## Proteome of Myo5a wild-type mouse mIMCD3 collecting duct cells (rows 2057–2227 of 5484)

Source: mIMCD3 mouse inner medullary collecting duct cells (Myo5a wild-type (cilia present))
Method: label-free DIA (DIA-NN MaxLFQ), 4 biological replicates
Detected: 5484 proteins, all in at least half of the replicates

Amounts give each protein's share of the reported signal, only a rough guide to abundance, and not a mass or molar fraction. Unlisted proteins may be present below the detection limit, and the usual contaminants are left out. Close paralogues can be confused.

2057. Taf10 (Transcription initiation factor TFIID subunit 10) [Q8K0H5] [58 ppm]
2058. Nsmce2 (E3 SUMO-protein ligase NSE2) [Q91VT1] [58 ppm]
2059. Arf6 (ADP-ribosylation factor 6) [P62331] [58 ppm]
2060. Aldoc (Fructose-bisphosphate aldolase C) [P05063] [58 ppm]
2061. Napg (Gamma-soluble NSF attachment protein) [Q9CWZ7] [58 ppm]
2062. Enah (Protein enabled homolog) [Q03173] [58 ppm]
2063. Tsg101 (Tumor susceptibility gene 101 protein) [Q61187] [58 ppm]
2064. Mob1b/Mob1a (MOB kinase activator 1B) [Q8BPB0] [58 ppm]
2065. Fnta (Protein farnesyltransferase/geranylgeranyltransferase type-1 subunit alpha) [Q61239] [58 ppm]
2066. Cdc23 (Cell division cycle protein 23 homolog) [Q8BGZ4] [58 ppm]
2067. Tecr (Very-long-chain enoyl-CoA reductase) [Q9CY27] [57 ppm]
2068. Rheb (GTP-binding protein Rheb) [Q921J2] [57 ppm]
2069. Nrbp1 (Nuclear receptor-binding protein) [Q99J45] [57 ppm]
2070. Pycr1 (Pyrroline-5-carboxylate reductase 1, mitochondrial) [Q922W5] [57 ppm]
2071. RO60 (RNA-binding protein Ro60) [O08848] [57 ppm]
2072. Snrpa (U1 small nuclear ribonucleoprotein A) [Q62189] [57 ppm]
2073. Tbc1d10a (TBC1 domain family member 10A) [P58802] [57 ppm]
2074. Prxl2a (Peroxiredoxin-like 2A) [Q9CYH2] [57 ppm]
2075. Dnajb4 (DnaJ homolog subfamily B member 4) [Q9D832] [57 ppm]
2076. Far1 (Fatty acyl-CoA reductase 1) [Q922J9] [57 ppm]
2077. Serhl (Serine hydrolase-like protein) [Q9EPB5] [57 ppm]
2078. Ppig (Peptidyl-prolyl cis-trans isomerase G) [A2AR02] [57 ppm]
2079. Snx4 (Sorting nexin-4) [Q91YJ2] [57 ppm]
2080. Lrba (Lipopolysaccharide-responsive and beige-like anchor protein) [Q9ESE1] [57 ppm]
2081. Cul1 (Cullin-1) [Q9WTX6] [57 ppm]
2082. Sqor (Sulfide:quinone oxidoreductase, mitochondrial) [Q9R112] [57 ppm]
2083. Nedd8 (Ubiquitin-like protein NEDD8) [P29595] [57 ppm]
2084. Igf1r (Insulin-like growth factor 1 receptor) [Q60751] [57 ppm]
2085. Exoc8 (Exocyst complex component 8) [Q6PGF7] [57 ppm]
2086. Pgrmc1 (Membrane-associated progesterone receptor component 1) [O55022] [57 ppm]
2087. Ppp1r18 (Phostensin) [Q8BQ30] [57 ppm]
2088. Trim56 (E3 ubiquitin-protein ligase TRIM56) [Q80VI1] [57 ppm]
2089. Tbrg4 (FAST kinase domain-containing protein 4) [Q91YM4] [57 ppm]
2090. Unc45a (Protein unc-45 homolog A) [Q99KD5] [57 ppm]
2091. Rsrc2 (Arginine/serine-rich coiled-coil protein 2) [A2RTL5] [57 ppm]
2092. Cdc40 (Pre-mRNA-processing factor 17) [Q9DC48] [57 ppm]
2093. Mepce (7SK snRNA methylphosphate capping enzyme) [Q8K3A9] [57 ppm]
2094. Sec61b (Protein transport protein Sec61 subunit beta) [Q9CQS8] [57 ppm]
2095. Hnrnpul1 (Heterogeneous nuclear ribonucleoprotein U-like protein 1) [Q8VDM6] [57 ppm]
2096. Nhp2 (H/ACA ribonucleoprotein complex subunit 2) [Q9CRB2] [57 ppm]
2097. Pik3c2a (Phosphatidylinositol 4-phosphate 3-kinase C2 domain-containing subunit alpha) [Q61194] [56 ppm]
2098. Eml2 (Echinoderm microtubule-associated protein-like 2) [Q7TNG5] [56 ppm]
2099. Pfdn5 (Prefoldin subunit 5) [Q9WU28] [56 ppm]
2100. Ptpn12 (Tyrosine-protein phosphatase non-receptor type 12) [P35831] [56 ppm]
2101. Phrf1 (PHD and RING finger domain-containing protein 1) [A6H619] [56 ppm]
2102. Galnt2 (Polypeptide N-acetylgalactosaminyltransferase 2) [Q6PB93] [56 ppm]
2103. Usp24 (Ubiquitin carboxyl-terminal hydrolase 24) [B1AY13] [56 ppm]
2104. Hprt1 (Hypoxanthine-guanine phosphoribosyltransferase) [P00493] [56 ppm]
2105. Wdr76 (WD repeat-containing protein 76) [A6PWY4] [56 ppm]
2106. Pum1 (Pumilio homolog 1) [Q80U78] [56 ppm]
2107. Agrn (Agrin) [A2ASQ1] [56 ppm]
2108. Pus1 (Pseudouridylate synthase 1 homolog) [Q9WU56] [56 ppm]
2109. Zc3h15 (Zinc finger CCCH domain-containing protein 15) [Q3TIV5] [56 ppm]
2110. Erc1 (ELKS/Rab6-interacting/CAST family member 1) [Q99MI1] [56 ppm]
2111. Picalm (Phosphatidylinositol-binding clathrin assembly protein) [Q7M6Y3] [56 ppm]
2112. Cul5 (Cullin-5) [Q9D5V5] [56 ppm]
2113. Pdlim4 (PDZ and LIM domain protein 4) [P70271] [56 ppm]
2114. Eps8l2 (Epidermal growth factor receptor kinase substrate 8-like protein 2) [Q99K30] [56 ppm]
2115. Nucb2 (Nucleobindin-2) [P81117] [56 ppm]
2116. Gatd1 (Glutamine amidotransferase-like class 1 domain-containing protein 1) [Q8BFQ8] [56 ppm]
2117. Bst2 (Bone marrow stromal antigen 2) [Q8R2Q8] [56 ppm]
2118. Rad51ap1 (RAD51-associated protein 1) [Q8C551] [56 ppm]
2119. Ppp6r3 (Serine/threonine-protein phosphatase 6 regulatory subunit 3) [Q922D4] [56 ppm]
2120. Arsb (Arylsulfatase B) [P50429] [56 ppm]
2121. Mrpl4 (Large ribosomal subunit protein uL4m) [Q9DCU6] [56 ppm]
2122. Stau1 (Double-stranded RNA-binding protein Staufen homolog 1) [Q9Z108] [56 ppm]
2123. Armc1 (Armadillo repeat-containing protein 1) [Q9D7A8] [56 ppm]
2124. Rnf181 (E3 ubiquitin-protein ligase RNF181) [Q9CY62] [55 ppm]
2125. Ehmt1 (Histone-lysine N-methyltransferase EHMT1) [Q5DW34] [55 ppm]
2126. Ints1 (Integrator complex subunit 1) [Q6P4S8] [55 ppm]
2127. Prpf38b (Pre-mRNA-splicing factor 38B) [Q80SY5] [55 ppm]
2128. Enpep (Glutamyl aminopeptidase) [P16406] [55 ppm]
2129. Poglut1 (Protein O-glucosyltransferase 1) [Q8BYB9] [55 ppm]
2130. Pcca (Propionyl-CoA carboxylase alpha chain, mitochondrial) [Q91ZA3] [55 ppm]
2131. Prodh (Proline dehydrogenase 1, mitochondrial) [Q9WU79] [55 ppm]
2132. Casp6 (Caspase-6) [O08738] [55 ppm]
2133. Tpd52l2 (Tumor protein D54) [Q9CYZ2] [55 ppm]
2134. Mrpl2 (Large ribosomal subunit protein uL2m) [Q9D773] [55 ppm]
2135. Cit (Citron Rho-interacting kinase) [P49025] [55 ppm]
2136. Ptpn13 (Tyrosine-protein phosphatase non-receptor type 13) [Q64512] [55 ppm]
2137. Setd1a (Histone-lysine N-methyltransferase SETD1A) [E9PYH6] [55 ppm]
2138. Smarcb1 (SWI/SNF-related matrix-associated actin-dependent regulator of chromatin subfamily B member 1) [Q9Z0H3] [55 ppm]
2139. Bax (Apoptosis regulator BAX) [Q07813] [55 ppm]
2140. Ube2r2 (Ubiquitin-conjugating enzyme E2 R2) [Q6ZWZ2] [55 ppm]
2141. Vps25 (Vacuolar protein-sorting-associated protein 25) [Q9CQ80] [55 ppm]
2142. Cstf3 (Cleavage stimulation factor subunit 3) [Q99LI7] [55 ppm]
2143. Babam2 (BRISC and BRCA1-A complex member 2) [Q8K3W0] [55 ppm]
2144. Impdh1 (Inosine-5'-monophosphate dehydrogenase 1) [P50096] [55 ppm]
2145. Gpd1l (Glycerol-3-phosphate dehydrogenase 1-like protein) [Q3ULJ0] [55 ppm]
2146. Ppil4 (Peptidyl-prolyl cis-trans isomerase-like 4) [Q9CXG3] [55 ppm]
2147. Atp6v1f (V-type proton ATPase subunit F) [Q9D1K2] [55 ppm]
2148. Sde2 (Splicing regulator SDE2) [Q8K1J5] [55 ppm]
2149. Efl1 (Elongation factor-like GTPase 1) [Q8C0D5] [55 ppm]
2150. Gpkow (G-patch domain and KOW motifs-containing protein) [Q56A08] [55 ppm]
2151. Cops7a (COP9 signalosome complex subunit 7a) [Q9CZ04] [55 ppm]
2152. Chmp2a (Charged multivesicular body protein 2a) [Q9DB34] [54 ppm]
2153. Gtf3c5 (General transcription factor 3C polypeptide 5) [Q8R2T8] [54 ppm]
2154. Xab2 (Pre-mRNA-splicing factor SYF1) [Q9DCD2] [54 ppm]
2155. Hagh (Hydroxyacylglutathione hydrolase, mitochondrial) [Q99KB8] [54 ppm]
2156. Nab2 (NGFI-A-binding protein 2) [Q61127] [54 ppm]
2157. Bola2 (BolA-like protein 2) [Q8BGS2] [54 ppm]
2158. Psmf1 (Proteasome inhibitor PI31 subunit) [Q8BHL8] [54 ppm]
2159. Wdr20 (WD repeat-containing protein 20) [Q9D5R2] [54 ppm]
2160. Hectd1 (E3 ubiquitin-protein ligase HECTD1) [Q69ZR2] [54 ppm]
2161. Ddi2 (Protein DDI1 homolog 2) [A2ADY9] [54 ppm]
2162. Eral1 (GTPase Era, mitochondrial) [Q9CZU4] [54 ppm]
2163. Kifc1 (Kinesin-like protein KIFC1) [Q9QWT9] [54 ppm]
2164. Tnks1bp1 (182 kDa tankyrase-1-binding protein) [P58871] [54 ppm]
2165. Arhgef7 (Rho guanine nucleotide exchange factor 7) [Q9ES28] [54 ppm]
2166. Pxdn (Peroxidasin homolog) [Q3UQ28] [54 ppm]
2167. Ciapin1 (Anamorsin) [Q8WTY4] [54 ppm]
2168. Itga5 (Integrin alpha-5) [P11688] [54 ppm]
2169. Paf1 (RNA polymerase II-associated factor 1 homolog) [Q8K2T8] [54 ppm]
2170. Bak1 (Bcl-2 homologous antagonist/killer) [O08734] [54 ppm]
2171. Reps1 (RalBP1-associated Eps domain-containing protein 1) [O54916] [54 ppm]
2172. Mcam (Cell surface glycoprotein MUC18) [Q8R2Y2] [54 ppm]
2173. Med29 (Mediator of RNA polymerase II transcription subunit 29) [Q9DB91] [53 ppm]
2174. Stk3 (Serine/threonine-protein kinase 3) [Q9JI10] [53 ppm]
2175. Rprd1b (Regulation of nuclear pre-mRNA domain-containing protein 1B) [Q9CSU0] [53 ppm]
2176. Ddx51 (ATP-dependent RNA helicase DDX51) [Q6P9R1] [53 ppm]
2177. Atp1b3 (Sodium/potassium-transporting ATPase subunit beta-3) [P97370] [53 ppm]
2178. Ddx52 (Probable ATP-dependent RNA helicase DDX52) [Q8K301] [53 ppm]
2179. Pcmt1 (Protein-L-isoaspartate(D-aspartate) O-methyltransferase) [P23506] [53 ppm]
2180. Mre11 (Double-strand break repair protein MRE11) [Q61216] [53 ppm]
2181. Ltn1 (E3 ubiquitin-protein ligase listerin) [Q6A009] [53 ppm]
2182. Akap9 (A-kinase anchor protein 9) [Q70FJ1] [53 ppm]
2183. Xpnpep3 (Xaa-Pro aminopeptidase 3) [B7ZMP1] [53 ppm]
2184. Prkcd (Protein kinase C delta type) [P28867] [53 ppm]
2185. Amdhd2 (N-acetylglucosamine-6-phosphate deacetylase) [Q8JZV7] [53 ppm]
2186. Cog4 (Conserved oligomeric Golgi complex subunit 4) [Q8R1U1] [53 ppm]
2187. Mrps11 (Small ribosomal subunit protein uS11m) [Q9DCA2] [53 ppm]
2188. Baiap2l1 (BAR/IMD domain-containing adapter protein 2-like 1) [Q9DBJ3] [53 ppm]
2189. Ik (Protein Red) [Q9Z1M8] [53 ppm]
2190. Pigs (GPI-anchor transamidase component PIGS) [Q6PD26] [53 ppm]
2191. Ephx1 (Epoxide hydrolase 1) [Q9D379] [53 ppm]
2192. Zfr (Zinc finger RNA-binding protein) [O88532] [53 ppm]
2193. Tnpo3 (Transportin-3) [Q6P2B1] [53 ppm]
2194. Ank3 (Ankyrin-3) [G5E8K5] [53 ppm]
2195. Mat2b (Methionine adenosyltransferase 2 subunit beta) [Q99LB6] [53 ppm]
2196. Ptgfrn (Prostaglandin F2 receptor negative regulator) [Q9WV91] [53 ppm]
2197. Foxk2 (Forkhead box protein K2) [Q3UCQ1] [53 ppm]
2198. Tmx3 (Protein disulfide-isomerase TMX3) [Q8BXZ1] [53 ppm]
2199. Hibch (3-hydroxyisobutyryl-CoA hydrolase, mitochondrial) [Q8QZS1] [53 ppm]
2200. Taf9 (Transcription initiation factor TFIID subunit 9) [Q8VI33] [53 ppm]
2201. Gemin2 (Gem-associated protein 2) [Q9CQQ4] [53 ppm]
2202. Pclaf (PCNA-associated factor) [Q9CQX4] [53 ppm]
2203. Arl1 (ADP-ribosylation factor-like protein 1) [P61211] [53 ppm]
2204. H2-K1 (H-2 class I histocompatibility antigen, K-B alpha chain) [P01901] [53 ppm]
2205. Rabl3 (Rab-like protein 3) [Q9D4V7] [52 ppm]
2206. Apoo (MICOS complex subunit Mic26) [Q9DCZ4] [52 ppm]
2207. Atp5mf (ATP synthase F(0) complex subunit f, mitochondrial) [P56135] [52 ppm]
2208. Pcid2 (PCI domain-containing protein 2) [Q8BFV2] [52 ppm]
2209. Tbl3 (Transducin beta-like protein 3) [Q8C4J7] [52 ppm]
2210. Actr10 (Actin-related protein 10) [Q9QZB7] [52 ppm]
2211. Gpc1 (Glypican-1) [Q9QZF2] [52 ppm]
2212. Pcnt (Pericentrin) [P48725] [52 ppm]
2213. Faf2 (FAS-associated factor 2) [Q3TDN2] [52 ppm]
2214. Fmnl3 (Formin-like protein 3) [Q6ZPF4] [52 ppm]
2215. Nudt2 (Bis(5'-nucleosyl)-tetraphosphatase [asymmetrical]) [P56380] [52 ppm]
2216. Safb2 (Scaffold attachment factor B2) [Q80YR5] [52 ppm]
2217. Dynlt1 (Dynein light chain Tctex-type 1) [P51807] [52 ppm]
2218. Map4k4 (Mitogen-activated protein kinase kinase kinase kinase 4) [P97820] [52 ppm]
2219. Lsm1 (U6 snRNA-associated Sm-like protein LSm1) [Q8VC85] [52 ppm]
2220. Dck (Deoxycytidine kinase) [P43346] [52 ppm]
2221. Snap47 (Synaptosomal-associated protein 47) [Q8R570] [52 ppm]
2222. Cggbp1 (CGG triplet repeat-binding protein 1) [Q8BHG9] [52 ppm]
2223. Gatad2a (Transcriptional repressor p66 alpha) [Q8CHY6] [52 ppm]
2224. Faf1 (FAS-associated factor 1) [P54731] [52 ppm]
2225. Hdac6 (Protein deacetylase HDAC6) [Q9Z2V5] [52 ppm]
2226. Ssu72 (RNA polymerase II subunit A C-terminal domain phosphatase SSU72) [Q9CY97] [52 ppm]
2227. Dnmt1 (DNA (cytosine-5)-methyltransferase 1) [P13864] [52 ppm]